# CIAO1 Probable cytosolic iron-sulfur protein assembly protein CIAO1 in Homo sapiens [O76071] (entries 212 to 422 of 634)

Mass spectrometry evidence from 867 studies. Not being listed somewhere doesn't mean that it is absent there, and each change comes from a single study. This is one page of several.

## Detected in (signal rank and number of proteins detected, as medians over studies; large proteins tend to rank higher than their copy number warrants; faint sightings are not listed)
  BT-474 cells — rank 2200 of 5800 (4 studies, 2000 to 3000)
  A549-hACE2 cells (Homo sapiens with Severe acute respiratory syndrome coronavirus 2) — rank 2400 of 6700 (1 study)
  HMy2.C1R cells — rank 2500 of 7700 (1 study)
  HepG2 cells — rank 2400 of 6700 (17 studies, middle half 2100 to 2700)
  A549 cells (Homo sapiens with Human adenovirus C serotype 5) — rank 2200 of 5600 (1 study)
  bronchial epithelial cells — rank 2000 of 4600 (2 studies, 1900 to 2000)
  HBEC3-KT cells — rank 2000 of 4600 (1 study)
  RPE1 cells — rank 2000 of 4600 (3 studies, 1900 to 2100)
  HSB-2 cells — rank 1700 of 3300 (1 study)
  GP2d cells — rank 2400 of 6700 (1 study)
  HCT116 cells — rank 2200 of 5600 (30 studies, middle half 1800 to 2600)
  HT-1080 cells — rank 2400 of 6600 (4 studies, 1800 to 3100)
  HT-29 cells — rank 2500 of 7500 (5 studies, 1200 to 3300)
  T cells — rank 1800 of 4000 (5 studies, 1200 to 3400)
  monocyte-derived macrophages — rank 2200 of 5700 (7 studies, 1200 to 4100)
  A549 cells (Homo sapiens with Severe acute respiratory syndrome coronavirus 2) — rank 2000 of 4500 (3 studies, 1800 to 2400)
  CD4+ T cells — rank 2600 of 7700 (3 studies, 920 to 5300)
  LN-229 cells — rank 1600 of 2900 (1 study)
  SW1710 cells — rank 1500 of 2500 (1 study)
  iPSC-derived astrocytes — rank 2400 of 6900 (3 studies, 2400 to 4400)
  HPAF-II cells — rank 2100 of 4900 (1 study)
  PEO1 cells — rank 2300 of 6300 (1 study)
  MIA PaCa-2 cells — rank 2300 of 6100 (9 studies, middle half 2100 to 2700)
  induced hepatocytes — rank 2300 of 5900 (1 study)
  circulating osteoprogenitor cells — rank 1600 of 2900 (1 study)
  iPSC-derived cardiac cells — rank 2500 of 6800 (1 study)
  P12-ICHIKAWA cells — rank 1700 of 3300 (1 study)
  prostate tumor orthograft (Homo sapiens with Mus musculus) — rank 1600 of 3000 (1 study)
  RD cells — rank 2600 of 7700 (2 studies, 2200 to 3000)
  C3A cells — rank 1700 of 3400 (1 study)
  MDA-MB-231 cells — rank 2100 of 4800 (28 studies, middle half 1700 to 2400)
  SNU-C5 cells — rank 2700 of 8000 (1 study)
  brain endothelial cells — rank 2800 of 8500 (1 study)
  H226 cells — rank 1700 of 3100 (1 study)
  Kasumi-1 cells — rank 2000 of 4500 (3 studies, 1400 to 2400)
  pelvis — rank 2200 of 5400 (1 study)
  SD-1 cells — rank 2300 of 5700 (1 study)
  A375 cells — rank 2300 of 6000 (11 studies, middle half 2200 to 2600)
  MCF-7 cells — rank 2400 of 6100 (22 studies, middle half 1800 to 2700)
  A549-hACE2 cells — rank 2500 of 6700 (1 study)
  iPSC-derived endothelial cells — rank 2500 of 6700 (1 study)
  peripheral blood AML blasts — rank 2200 of 5500 (1 study)
  HEK293T cells — rank 2300 of 5700 (35 studies, middle half 1800 to 2600)
  C-28/I2 cells — rank 1900 of 3800 (1 study)
  hematopoietic stem cells — rank 1800 of 3500 (1 study)
  MDA-MB-468 cells — rank 2400 of 6200 (4 studies, 1900 to 3300)
  MV4-11 cells — rank 2500 of 6700 (5 studies, 1400 to 3000)
  KMS-34 cells — rank 2100 of 4700 (1 study)
  LNCaP cells — rank 2500 of 6400 (4 studies, 1600 to 3100)
  acute myeloid leukemia cells — rank 2000 of 4300 (1 study)
  PC-3 and PC-3M cells — rank 1600 of 2600 (1 study)
  cerebral organoids — rank 2500 of 6500 (6 studies, 1900 to 2600)
  Patu-T cells — rank 1600 of 2800 (1 study)
  iPSC-derived midbrain dopaminergic neurons — rank 2500 of 6800 (2 studies, 2300 to 2800)
  cardiac endothelial cells — rank 2800 of 8400 (1 study)
  fibroblasts (Homo sapiens with human cytomegalovirus) — rank 2500 of 6600 (1 study)
  kidney — rank 2100 of 4500 (1 study)
  GAMG cells — rank 2600 of 7000 (2 studies, 2100 to 3100)
  lung adenocarcinoma cells — rank 2600 of 7100 (2 studies, 1300 to 3900)
  BeWo b30 cells — rank 2000 of 4000 (1 study)
  HaCaT cells — rank 2300 of 5300 (6 studies, 1100 to 3900)
  blood outgrowth endothelial cells — rank 2900 of 8300 (1 study)
  THP-1 cells (Homo sapiens with Semliki Forest virus) — rank 2200 of 4900 (1 study)
  AML blasts — rank 2400 of 5800 (2 studies, 2100 to 2700)
  Caco-2 cells — rank 2300 of 5200 (5 studies, 1600 to 2900)
  liver endothelial cells — rank 2900 of 8400 (1 study)
  aortic endothelial cells — rank 2900 of 8600 (1 study)
  SW480 cells — rank 2600 of 6900 (7 studies, 1400 to 3400)
  brain microvascular endothelial cells — rank 2200 of 4900 (5 studies, 1800 to 3000)
  cholangiocytes — rank 2700 of 7500 (1 study)
  colon organoids — rank 2700 of 7500 (1 study)
  RT-112 cells — rank 1600 of 2600 (2 studies)
  Huh7 cells — rank 2700 of 7400 (9 studies, middle half 2600 to 2800)
  HEL cells — rank 2300 of 5500 (1 study)
  peripheral blood leukemia cells — rank 2400 of 5600 (3 studies, 2200 to 2600)
  melanoma — rank 2700 of 7400 (2 studies, 1400 to 4100)
  A549 cells (Homo sapiens with Influenza A virus) — rank 2700 of 7100 (4 studies, 2000 to 4100)
  HPDE cells — rank 1600 of 2500 (1 study)
  lung endothelial cells — rank 2900 of 8500 (1 study)
  N/TERT keratinocytes — rank 2200 of 4700 (1 study)
  BT12 cells — rank 1500 of 2400 (1 study)
  RPTEC/TERT1 cells — rank 1800 of 3300 (2 studies, 1500 to 2100)
  peripheral blood mononuclear cells — rank 2600 of 6600 (1 study)
  differentiated neural progenitor cells — rank 2500 of 5900 (1 study)
  luminal progenitor cells — rank 2500 of 5800 (1 study)
  dermal fibroblasts — rank 2500 of 5800 (7 studies, 1200 to 3000)
  sperm — rank 2300 of 5000 (4 studies, 1100 to 2600)
  cultured breast cell line — rank 2700 of 6900 (1 study)
  BE(2)-C cells — rank 2400 of 5400 (2 studies, 1900 to 2900)
  HFFF-TERT fibroblasts (Homo sapiens with human cytomegalovirus) — rank 2500 of 5800 (1 study)
  22Rv1 cells — rank 2400 of 5500 (6 studies, 1600 to 4900)
  colon cancer cells — rank 2500 of 6100 (1 study)
  intermediate monocytes — rank 2100 of 4100 (1 study)
  keratinocytes — rank 2100 of 4100 (6 studies, 1500 to 2400)
  liver metastasis — rank 2700 of 7000 (1 study)
  blood neutrophils — rank 2100 of 4000 (6 studies, 1200 to 2900)
  intestinal epithelial cell monolayers — rank 2400 of 5500 (1 study)
  subcutaneous adipose tissue — rank 2300 of 4800 (2 studies, 1900 to 2700)
  skin organoid epidermis — rank 2800 of 7100 (1 study)
  HPAC cells — rank 2600 of 6100 (1 study)
  HUVEC — rank 2700 of 6500 (5 studies, 2100 to 3400)
  Huh7 cells (Homo sapiens with Severe acute respiratory syndrome coronavirus 2) — rank 2900 of 7600 (1 study)
  kidney endothelial cells — rank 3000 of 8500 (1 study)
  MEL202 R625G-DEG cells — rank 2900 of 7900 (1 study)
  pelvis bone marrow — rank 2400 of 5500 (1 study)
  SH-SY5Y cells — rank 2900 of 7500 (11 studies, middle half 2600 to 3300)
  glioblastoma cells — rank 2700 of 6800 (4 studies, 2300 to 3600)
  memory T cells — rank 2500 of 5500 (1 study)
  enteroids — rank 2600 of 6300 (1 study)
  IMR-32 cells — rank 1900 of 3200 (1 study)
  SK-MEL-239 cells — rank 2300 of 4700 (1 study)
  NCI-H1650 cells — rank 1900 of 3300 (1 study)
  A375R cells — rank 2500 of 5600 (1 study)
  lung — rank 2800 of 6700 (4 studies, 2100 to 4000)
  pancreatic duct-like organoids — rank 2400 of 5000 (2 studies, 2200 to 2500)
  U251 cells — rank 2500 of 5400 (3 studies, 1800 to 2800)
  trophoblast stem cells — rank 2400 of 5200 (2 studies, 2000 to 2900)
  MCF10A cells — rank 2300 of 4500 (8 studies, middle half 2000 to 2900)
  skull bone marrow — rank 2200 of 4300 (1 study)
  kidney tubular epithelial cells — rank 3300 of 9200 (1 study)
  MO3.13 cells — rank 1900 of 3200 (1 study)
  lung microvascular endothelial cells — rank 2300 of 4600 (1 study)
  skin mast cells — rank 1800 of 2900 (1 study)
  H460 cells — rank 2700 of 6500 (1 study)
  vertebra — rank 2600 of 5700 (1 study)
  thoracic aorta — rank 2800 of 6800 (1 study)
  NCI-H1568 cells — rank 2900 of 7200 (1 study)
  myoblasts — rank 2000 of 3400 (1 study)
  neutrophils — rank 2400 of 5000 (1 study)
  glioma stem cells — rank 3200 of 8500 (2 studies, 2600 to 3700)
  A673 cells — rank 2600 of 5900 (2 studies, 2600 to 2700)
  Ishikawa cells — rank 2500 of 5400 (2 studies, 2400 to 2600)
  Calu-3 cells (Homo sapiens with Severe acute respiratory syndrome coronavirus 2) — rank 3000 of 7400 (4 studies, 2700 to 5000)
  frontal lobe — rank 1900 of 2900 (1 study)
  skin fibroblasts — rank 2500 of 5100 (4 studies, 1900 to 2800)
  iPSC-derived cortical neurons — rank 2600 of 5500 (2 studies, 2100 to 3100)
  COR-L24 cells — rank 3200 of 8500 (1 study)
  double-positive cells — rank 2600 of 5800 (1 study)
  brainstem — rank 2200 of 4000 (1 study)
  KURAMOCHI cells — rank 2500 of 5100 (1 study)
  patient-derived tumoroids — rank 2800 of 6600 (1 study)
  KGN cells — rank 2300 of 4600 (2 studies, 2100 to 2600)
  OCI cells — rank 1900 of 2900 (1 study)
  NALM-6 cells — rank 3200 of 8100 (1 study)
  SQ20B cells — rank 2000 of 3200 (1 study)
  peripheral blood leukocytes — rank 2200 of 4100 (1 study)
  SCC61 cells — rank 2000 of 3300 (1 study)
  epidermis of skin equivalent — rank 2100 of 3700 (1 study)
  NCI-H23 cells — rank 2600 of 5400 (2 studies, 1500 to 3700)
  HMEC-1 cells — rank 2000 of 3300 (1 study)
  WM239A cells — rank 3000 of 7200 (1 study)
  AC16 cells — rank 2800 of 6500 (2 studies, 2600 to 3100)
  SET-2 cells — rank 2700 of 5900 (1 study)
  colon mucosa — rank 2500 of 4900 (1 study)
  organotypic epidermis — rank 2900 of 6700 (1 study)
  monocytes (Homo sapiens with Zika virus) — rank 1900 of 2800 (1 study)
  cancer-associated fibroblasts — rank 2900 of 6700 (2 studies, 2000 to 3800)
  lung tumor — rank 2700 of 5700 (4 studies, 1900 to 3700)
  myoblasts (Homo sapiens with Zika virus) — rank 2000 of 3300 (1 study)
  AML cells — rank 2700 of 5800 (4 studies, 2300 to 3300)
  hepatocytes — rank 2300 of 4300 (6 studies, 1900 to 2600)
  Tig120 fibroblasts — rank 2100 of 3500 (1 study)
  A1847 cells — rank 2400 of 4400 (1 study)
  cytotrophoblast progenitor cells — rank 1900 of 2900 (1 study)
  mesangial cells — rank 3000 of 6800 (1 study)
  RC-K8 cells — rank 3200 of 7800 (1 study)
  451Lu cells — rank 2200 of 4000 (1 study)
  cardiac organoids — rank 2600 of 5200 (2 studies, 2200 to 3000)
  MCF7 and T47D cells — rank 3100 of 7400 (1 study)
  kidney organoids — rank 2200 of 3800 (2 studies, 2000 to 2500)
  WPMY-1 cells — rank 2000 of 3100 (1 study)
  iPSC-derived cardiomyocytes — rank 2900 of 6400 (4 studies, 2200 to 3200)
  colon goblet cells — rank 3000 of 6800 (1 study)
  T-ALL cells — rank 3100 of 7500 (1 study)
  platelets — rank 2200 of 3800 (2 studies, 1700 to 2800)
  monocytes — rank 1900 of 2800 (1 study)
  neural progenitor cells — rank 3100 of 7300 (3 studies, 1500 to 3100)
  iPSC-derived retinal pigment epithelium — rank 3200 of 7600 (1 study)
  induced neurons — rank 3200 of 7600 (3 studies, 2000 to 3700)
  LPS141 cells — rank 3000 of 6600 (1 study)
  skeletal muscle myotubes — rank 2200 of 3600 (1 study)
  LGG275 astrocytoma cells — rank 2700 of 5300 (1 study)
  OCI-Ly1 cells — rank 3200 of 7900 (1 study)
  Ewing sarcoma cells — rank 3100 of 7300 (1 study)
  fibroblasts — rank 3100 of 7300 (3 studies, 3000 to 3600)
  mammary epithelial and breast cancer cell lines — rank 2400 of 4300 (1 study)
  UPMM2 cells — rank 2000 of 3000 (1 study)
  MOLT-4 cells — rank 2700 of 5600 (2 studies, 2100 to 3400)
  iPSC-derived midbrain progenitor cells — rank 3000 of 6700 (1 study)
  JSQ-3 cells — rank 2100 of 3300 (1 study)
  astrocytes — rank 2600 of 4800 (2 studies, 1400 to 3800)
  HEK293A cells — rank 2400 of 4400 (1 study)
  Calu-3 cells — rank 3200 of 7400 (2 studies, 3100 to 3300)
  Capan-2 cells — rank 2600 of 4900 (1 study)
  H4 cells — rank 2700 of 5100 (1 study)
  pericytes — rank 3000 of 6500 (1 study)
  D283 Med cells — rank 3700 of 9600 (1 study)
  bone marrow mesenchymal progenitor cells — rank 2200 of 3500 (1 study)
  low-density neutrophils — rank 2100 of 3200 (1 study)
  Merkel cell carcinoma xenograft tumor (Homo sapiens with Mus musculus) — rank 3900 of 11000 (1 study)
  colorectal cancer organoids — rank 3000 of 6400 (1 study)
  stem cell-derived islets — rank 2600 of 4700 (1 study)
  skin — rank 2600 of 4700 (3 studies, 2400 to 2900)
  GSC456 glioblastoma stem cells — rank 3200 of 7000 (1 study)
  urothelial tumoroids — rank 2300 of 3800 (1 study)
  CD34+ bone marrow cells — rank 2400 of 4100 (1 study)
  liver spheroids — rank 2900 of 5900 (1 study)
  gingival fibroblasts (Homo sapiens with Human alphaherpesvirus 1) — rank 2700 of 5200 (1 study)
  SK-N-BE(2) cells — rank 3100 of 6600 (2 studies, 2800 to 3400)
  naive T cells — rank 2800 of 5400 (1 study)
  pericytes (Homo sapiens with Human immunodeficiency virus 1 with Severe acute respiratory syndrome coronavirus 2) — rank 3100 of 6500 (1 study)